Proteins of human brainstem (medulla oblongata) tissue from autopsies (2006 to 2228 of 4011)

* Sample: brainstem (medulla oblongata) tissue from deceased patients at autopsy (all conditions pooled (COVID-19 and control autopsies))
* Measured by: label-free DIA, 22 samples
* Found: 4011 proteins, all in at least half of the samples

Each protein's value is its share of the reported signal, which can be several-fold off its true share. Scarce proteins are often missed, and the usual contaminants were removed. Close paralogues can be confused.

Gene,Accession,Protein,Share (ppm),Detected in
UBR4,Q5T4S7,E3 ubiquitin-protein ligase UBR4,25,22/22
EPS15L1,Q9UBC2,Epidermal growth factor receptor substrate 15-like 1,25,22/22
EIF3D,O15371,Eukaryotic translation initiation factor 3 subunit D,25,22/22
MACROH2A2,Q9P0M6,Core histone macro-H2A.2,25,21/22
HMGA1,P17096,High mobility group protein HMG-I/HMG-Y,25,20/22
PNPO,Q9NVS9,Pyridoxine-5'-phosphate oxidase,25,22/22
SNRPB/SNRPN,P14678,Small nuclear ribonucleoprotein-associated proteins B and B',25,22/22
NIPSNAP3B,Q9BS92,Protein NipSnap homolog 3B,25,22/22
MCCC1,Q96RQ3,"Methylcrotonoyl-CoA carboxylase subunit alpha, mitochondrial",25,22/22
EDIL3,O43854,EGF-like repeat and discoidin I-like domain-containing protein 3,25,22/22
PPM1H,Q9ULR3,Protein phosphatase 1H,25,22/22
FGF12,P61328,Fibroblast growth factor 12,25,17/22
ATP6V1G1,O75348,V-type proton ATPase subunit G 1,25,22/22
NIBAN2,Q96TA1,Protein Niban 2,24,22/22
CFH,P08603,Complement factor H,24,22/22
SPCS3,P61009,Signal peptidase complex subunit 3,24,22/22
THEM6,Q8WUY1,Protein THEM6,24,22/22
RAMP1,O60894,Receptor activity-modifying protein 1,24,20/22
PANK4,Q9NVE7,4'-phosphopantetheine phosphatase,24,22/22
RALB,P11234,Ras-related protein Ral-B,24,22/22
LZTFL1,Q9NQ48,Leucine zipper transcription factor-like protein 1,24,22/22
COPS7A,Q9UBW8,COP9 signalosome complex subunit 7a,24,22/22
IST1,P53990,IST1 homolog,24,22/22
RHOQ,P17081,Rho-related GTP-binding protein RhoQ,24,21/22
ITPK1,Q13572,Inositol-tetrakisphosphate 1-kinase,24,20/22
B2M,P61769,Beta-2-microglobulin,24,22/22
PPP2R5E,Q16537,Serine/threonine-protein phosphatase 2A 56 kDa regulatory subunit epsilon isoform,24,22/22
RAB9A,P51151,Ras-related protein Rab-9A,24,22/22
SLC25A10,Q9UBX3,Mitochondrial dicarboxylate carrier,24,22/22
NINJ2,Q9NZG7,Ninjurin-2,24,22/22
ITGB4,P16144,Integrin beta-4,24,22/22
MTMR2,Q13614,"Phosphatidylinositol-3,5-bisphosphate 3-phosphatase MTMR2",24,22/22
CHI3L1,P36222,Chitinase-3-like protein 1,24,22/22
EPM2AIP1,Q7L775,EPM2A-interacting protein 1,24,22/22
PTPRD,P23468,Receptor-type tyrosine-protein phosphatase delta,24,22/22
NDUFA7,O95182,NADH dehydrogenase [ubiquinone] 1 alpha subcomplex subunit 7,24,22/22
ITPR2,Q14571,"Inositol 1,4,5-trisphosphate-gated calcium channel ITPR2",24,22/22
HUWE1,Q7Z6Z7,E3 ubiquitin-protein ligase HUWE1,24,22/22
TRA2B,P62995,Transformer-2 protein homolog beta,24,22/22
TACC1,O75410,Transforming acidic coiled-coil-containing protein 1,24,21/22
CAMK1/CAMK1D,Q14012,Calcium/calmodulin-dependent protein kinase type 1,24,22/22
EXOC3,O60645,Exocyst complex component 3,24,22/22
SBF1,O95248,Myotubularin-related protein 5,24,22/22
TOM1,O60784,Target of Myb1 membrane trafficking protein,24,22/22
TTYH2,Q9BSA4,Protein tweety homolog 2,24,21/22
PUDP,Q08623,Pseudouridine-5'-phosphatase,24,22/22
EXOC2,Q96KP1,Exocyst complex component 2,24,22/22
CYGB,Q8WWM9,Cytoglobin,24,22/22
PPP2R5A,Q15172,Serine/threonine-protein phosphatase 2A 56 kDa regulatory subunit alpha isoform,24,22/22
EIF3F,O00303,Eukaryotic translation initiation factor 3 subunit F,24,22/22
ELAVL4/ELAVL2/ELAVL3,P26378,ELAV-like protein 4,24,22/22
QKI,Q96PU8,KH domain-containing RNA-binding protein QKI,23,22/22
SRR,Q9GZT4,Serine racemase,23,22/22
DNAJB1,P25685,DnaJ homolog subfamily B member 1,23,22/22
HIP1,O00291,Huntingtin-interacting protein 1,23,22/22
AGPS,O00116,"Alkyldihydroxyacetonephosphate synthase, peroxisomal",23,22/22
CDH20,Q9HBT6,Cadherin-20,23,21/22
GAMT,Q14353,Guanidinoacetate N-methyltransferase,23,21/22
RCC2,Q9P258,Protein RCC2,23,22/22
SELENOW,P63302,Selenoprotein W,23,22/22
TIMM44,O43615,Mitochondrial import inner membrane translocase subunit TIM44,23,22/22
CARHSP1,Q9Y2V2,Calcium-regulated heat-stable protein 1,23,19/22
COL3A1,P02461,Collagen alpha-1(III) chain,23,17/22
SLC25A46,Q96AG3,Mitochondrial outer membrane protein SLC25A46,23,22/22
MTMR10,Q9NXD2,Myotubularin-related protein 10,23,22/22
SCD,O00767,Stearoyl-CoA desaturase,23,21/22
ARPC1B,O15143,Actin-related protein 2/3 complex subunit 1B,23,22/22
PMPCB,O75439,Mitochondrial-processing peptidase subunit beta,23,22/22
AKR7A3,O95154,Aldo-keto reductase family 7 member A3,23,22/22
CPT2,P23786,"Carnitine O-palmitoyltransferase 2, mitochondrial",23,22/22
C11orf68,Q9H3H3,UPF0696 protein C11orf68,23,18/22
SLC17A6,Q9P2U8,Vesicular glutamate transporter 2,23,20/22
IFIT3,O14879,Interferon-induced protein with tetratricopeptide repeats 3,23,20/22
NUDCD3,Q8IVD9,NudC domain-containing protein 3,23,22/22
PSMD5,Q16401,26S proteasome non-ATPase regulatory subunit 5,23,22/22
PCP4,P48539,Calmodulin regulator protein PCP4,23,20/22
SSR4,P51571,Translocon-associated protein subunit delta,23,22/22
PHF24,Q9UPV7,PHD finger protein 24,23,22/22
CNPY2,Q9Y2B0,Protein canopy homolog 2,23,22/22
PAM,P19021,Peptidyl-glycine alpha-amidating monooxygenase,23,22/22
TPP2,P29144,Tripeptidyl-peptidase 2,23,22/22
AASDHPPT,Q9NRN7,L-aminoadipate-semialdehyde dehydrogenase-phosphopantetheinyl transferase,23,22/22
BCS1L,Q9Y276,Mitochondrial chaperone BCS1,23,22/22
GSTK1,Q9Y2Q3,Glutathione S-transferase kappa 1,23,22/22
PAK1,Q13153,Serine/threonine-protein kinase PAK 1,23,22/22
GRSF1,Q12849,G-rich sequence factor 1,23,22/22
TNS3,Q68CZ2,Tensin-3,23,22/22
ABHD12,Q8N2K0,Lysophosphatidylserine lipase ABHD12,23,22/22
PTCD3,Q96EY7,Small ribosomal subunit protein mS39,23,22/22
SLC2A13,Q96QE2,Proton myo-inositol cotransporter,23,22/22
NPC1,O15118,NPC intracellular cholesterol transporter 1,23,22/22
TPD52L2,O43399,Tumor protein D54,23,22/22
COPG1,Q9Y678,Coatomer subunit gamma-1,23,22/22
SNRNP200,O75643,U5 small nuclear ribonucleoprotein 200 kDa helicase,23,22/22
TTLL12,Q14166,Tubulin--tyrosine ligase-like protein 12,23,22/22
RBKS,Q9H477,Ribokinase,23,22/22
RCN2,Q14257,Reticulocalbin-2,23,22/22
NDUFAB1,O14561,"Acyl carrier protein, mitochondrial",23,22/22
AIMP1,Q12904,Aminoacyl tRNA synthase complex-interacting multifunctional protein 1,23,22/22
CZIB,Q9NWV4,CXXC motif containing zinc binding protein,23,21/22
GK,P32189,Glycerol kinase,23,22/22
GDAP1L1,Q96MZ0,Ganglioside-induced differentiation-associated protein 1-like 1,22,22/22
SNX4,O95219,Sorting nexin-4,22,22/22
GDPD1,Q8N9F7,Lysophospholipase D GDPD1,22,22/22
KIAA0513,O60268,Uncharacterized protein KIAA0513,22,22/22
WDFY1,Q8IWB7,WD repeat and FYVE domain-containing protein 1,22,22/22
ACP2,P11117,Lysosomal acid phosphatase,22,22/22
EIF3I,Q13347,Eukaryotic translation initiation factor 3 subunit I,22,22/22
HDHD3,Q9BSH5,Haloacid dehalogenase-like hydrolase domain-containing protein 3,22,18/22
ARFGAP1,Q8N6T3,ADP-ribosylation factor GTPase-activating protein 1,22,22/22
LARS1,Q9P2J5,"Leucine--tRNA ligase, cytoplasmic",22,22/22
AMPD3,Q01432,AMP deaminase 3,22,22/22
MAPK8IP3,Q9UPT6,C-Jun-amino-terminal kinase-interacting protein 3,22,22/22
NCLN,Q969V3,BOS complex subunit NCLN,22,22/22
PITPNC1,Q9UKF7,Cytoplasmic phosphatidylinositol transfer protein 1,22,22/22
AIP,O00170,AH receptor-interacting protein,22,22/22
NOMO1,Q15155,BOS complex subunit NOMO1,22,22/22
PLCG1,P19174,"1-phosphatidylinositol 4,5-bisphosphate phosphodiesterase gamma-1",22,22/22
BCAM,P50895,Basal cell adhesion molecule,22,22/22
ABHD16A,O95870,Phosphatidylserine lipase ABHD16A,22,22/22
ERAP1,Q9NZ08,Endoplasmic reticulum aminopeptidase 1,22,22/22
ERP44,Q9BS26,Endoplasmic reticulum resident protein 44,22,22/22
HDLBP,Q00341,Vigilin,22,22/22
DHX15,O43143,ATP-dependent RNA helicase DHX15,22,22/22
LRRC59,Q96AG4,Leucine-rich repeat-containing protein 59,22,22/22
RBX1,P62877,E3 ubiquitin-protein ligase RBX1,22,16/22
GSTZ1,O43708,Maleylacetoacetate isomerase,22,21/22
RAP1GAP2,Q684P5,Rap1 GTPase-activating protein 2,22,22/22
TMOD1,P28289,Tropomodulin-1,22,22/22
CACNA2D2,Q9NY47,Voltage-dependent calcium channel subunit alpha-2/delta-2,22,22/22
RPH3A,Q9Y2J0,Rabphilin-3A,22,22/22
MYO6,Q9UM54,Unconventional myosin-VI,22,22/22
MYG1,Q9HB07,MYG1 exonuclease,22,22/22
ACACA,Q13085,Acetyl-CoA carboxylase 1,22,22/22
THOP1,P52888,Thimet oligopeptidase,22,22/22
SUMO2,P61956,Small ubiquitin-related modifier 2,22,15/22
ANP32B,Q92688,Acidic leucine-rich nuclear phosphoprotein 32 family member B,22,19/22
EIF4G1,Q04637,Eukaryotic translation initiation factor 4 gamma 1,22,22/22
DGUOK,Q16854,"Deoxyguanosine kinase, mitochondrial",22,21/22
ARSA,P15289,Arylsulfatase A,22,22/22
IQGAP1,P46940,Ras GTPase-activating-like protein IQGAP1,22,22/22
MOB1B/MOB1A,Q7L9L4,MOB kinase activator 1B,22,22/22
EXOC5,O00471,Exocyst complex component 5,22,22/22
DAG1,Q14118,Dystroglycan 1,22,22/22
EDNRB,P24530,Endothelin receptor type B,22,22/22
SH3GLB2,Q9NR46,Endophilin-B2,22,22/22
VAMP5,O95183,Vesicle-associated membrane protein 5,22,22/22
CLYBL,Q8N0X4,"Citramalyl-CoA lyase, mitochondrial",22,22/22
LAMB1,P07942,Laminin subunit beta-1,22,22/22
CHMP2B,Q9UQN3,Charged multivesicular body protein 2b,22,22/22
GTF2I,P78347,General transcription factor II-I,21,22/22
CA5B,Q9Y2D0,"Carbonic anhydrase 5B, mitochondrial",21,22/22
CRYZL1,O95825,Quinone oxidoreductase-like protein 1,21,22/22
EPHX2,P34913,Bifunctional epoxide hydrolase 2,21,17/22
CHGB,P05060,Secretogranin-1,21,21/22
ADO,Q96SZ5,2-aminoethanethiol dioxygenase,21,22/22
PHKG1,Q16816,"Phosphorylase b kinase gamma catalytic chain, skeletal muscle/heart isoform",21,22/22
GGPS1,O95749,Geranylgeranyl pyrophosphate synthase,21,22/22
FNTB,P49356,Protein farnesyltransferase subunit beta,21,22/22
MT-ND5,P03915,NADH-ubiquinone oxidoreductase chain 5,21,22/22
SUCLG2,Q96I99,"Succinate--CoA ligase [GDP-forming] subunit beta, mitochondrial",21,22/22
MAP2K6,P52564,Dual specificity mitogen-activated protein kinase kinase 6,21,22/22
MT-ND4,P03905,NADH-ubiquinone oxidoreductase chain 4,21,20/22
ATL3,Q6DD88,Atlastin-3,21,22/22
SYN3,O14994,Synapsin-3,21,22/22
CYTH3/CYTH1,O43739,Cytohesin-3,21,19/22
RAP1GAP,P47736,Rap1 GTPase-activating protein 1,21,22/22
ABCD3,P28288,ATP-binding cassette sub-family D member 3,21,22/22
SRGAP3,O43295,SLIT-ROBO Rho GTPase-activating protein 3,21,22/22
HNRNPA0,Q13151,Heterogeneous nuclear ribonucleoprotein A0,21,21/22
S100A6,P06703,Protein S100-A6,21,21/22
BPNT2,Q9NX62,"Golgi-resident adenosine 3',5'-bisphosphate 3'-phosphatase",21,21/22
FUS,P35637,RNA-binding protein FUS,21,22/22
LARP1,Q6PKG0,La-related protein 1,21,22/22
IARS1,P41252,"Isoleucine--tRNA ligase, cytoplasmic",21,22/22
COL14A1,Q05707,Collagen alpha-1(XIV) chain,21,22/22
PSMD10,O75832,26S proteasome non-ATPase regulatory subunit 10,21,22/22
CUTA,O60888,Protein CutA,21,20/22
REEP1,Q9H902,Receptor expression-enhancing protein 1,21,22/22
ACSS3,Q9H6R3,"Acyl-CoA synthetase short-chain family member 3, mitochondrial",21,21/22
FAHD2A,Q96GK7,"Oxaloacetate tautomerase FAHD2A, mitochondrial",21,22/22
UBE2I,P63279,SUMO-conjugating enzyme UBC9,21,20/22
SSPN,Q14714,Sarcospan,21,20/22
DEK,P35659,Protein DEK,21,22/22
EIF1AY/EIF1AX,O14602,"Eukaryotic translation initiation factor 1A, Y-chromosomal",21,22/22
WDR37,Q9Y2I8,WD repeat-containing protein 37,21,22/22
GBA1,P04062,Lysosomal acid glucosylceramidase,21,22/22
TBC1D9B,Q66K14,TBC1 domain family member 9B,21,22/22
MFSD6,Q6ZSS7,Major facilitator superfamily domain-containing protein 6,21,22/22
UGGT1,Q9NYU2,UDP-glucose:glycoprotein glucosyltransferase 1,21,22/22
ZMPSTE24,O75844,CAAX prenyl protease 1 homolog,21,22/22
SCP2,P22307,Sterol carrier protein 2,21,22/22
CD55,P08174,Complement decay-accelerating factor,21,22/22
BUB3,O43684,Mitotic checkpoint protein BUB3,20,22/22
CIAO1,O76071,Probable cytosolic iron-sulfur protein assembly protein CIAO1,20,21/22
SSR1,P43307,Translocon-associated protein subunit alpha,20,22/22
CCDC127,Q96BQ5,Coiled-coil domain-containing protein 127,20,21/22
EPB41L5,Q9HCM4,Band 4.1-like protein 5,20,21/22
RDH14,Q9HBH5,Retinol dehydrogenase 14,20,21/22
TIMM21,Q9BVV7,Mitochondrial import inner membrane translocase subunit Tim21,20,21/22
OCRL,Q01968,Inositol polyphosphate 5-phosphatase OCRL,20,22/22
TRIM28,Q13263,Transcription intermediary factor 1-beta,20,22/22
NSDHL,Q15738,"Sterol-4-alpha-carboxylate 3-dehydrogenase, decarboxylating",20,19/22
CALU,O43852,Calumenin,20,22/22
TRAPPC2L,Q9UL33,Trafficking protein particle complex subunit 2-like protein,20,20/22
ASPH,Q12797,Aspartyl/asparaginyl beta-hydroxylase,20,19/22
RPA1,P27694,Replication protein A 70 kDa DNA-binding subunit,20,22/22
FHIT,P49789,Bis(5'-adenosyl)-triphosphatase,20,20/22
EIF5B,O60841,Eukaryotic translation initiation factor 5B,20,22/22
PRODH,O43272,"Proline dehydrogenase 1, mitochondrial",20,22/22
NUDT16,Q96DE0,U8 snoRNA-decapping enzyme,20,20/22
APP,P05067,Amyloid-beta precursor protein,20,22/22
NPLOC4,Q8TAT6,Nuclear protein localization protein 4 homolog,20,22/22
CBX1,P83916,Chromobox protein homolog 1,20,22/22
KPNA3,O00505,Importin subunit alpha-4,20,22/22
RPS12,P25398,Small ribosomal subunit protein eS12,20,22/22
LDHD,Q86WU2,"Probable D-lactate dehydrogenase, mitochondrial",20,21/22
THNSL1,Q8IYQ7,Threonine synthase-like 1,20,22/22
AGAP1,Q9UPQ3,"Arf-GAP with GTPase, ANK repeat and PH domain-containing protein 1",20,22/22
VTN,P04004,Vitronectin,20,21/22
NFIC,P08651,Nuclear factor 1 C-type,20,22/22
SRPRB,Q9Y5M8,Signal recognition particle receptor subunit beta,20,22/22
BRSK2,Q8IWQ3,Serine/threonine-protein kinase BRSK2,20,22/22